== Pyruvate dehydrogenase E1 component subunit alpha (PF3D7_1124500) in Plasmodium falciparum ==

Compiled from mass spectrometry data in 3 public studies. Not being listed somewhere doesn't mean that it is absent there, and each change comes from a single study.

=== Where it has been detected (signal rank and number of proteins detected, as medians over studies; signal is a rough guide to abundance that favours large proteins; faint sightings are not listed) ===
cultured cells | no. 2300 of 3500 (1 study)
asexual blood stage (Plasmodium falciparum with Homo sapiens) | no. 3800 of 5900 (1 study)

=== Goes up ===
Plasmodium falciparum gametocytes in cultured human red blood cells | GD1 knockout vs wild type, day 3 | 2.4x (n=5)
Plasmodium falciparum gametocytes in cultured human red blood cells | GD1 knockout vs wild type, day 5 | 2.9x (n=5)
Plasmodium falciparum IGP2 gametocytes in cultured human red blood cells | DPL deletion vs wild type, day 9 | 1.5x (n=4)
Plasmodium falciparum IGP2 gametocytes in cultured human red blood cells | DPL deletion vs wild type, day 12 | 1.5x (n=4)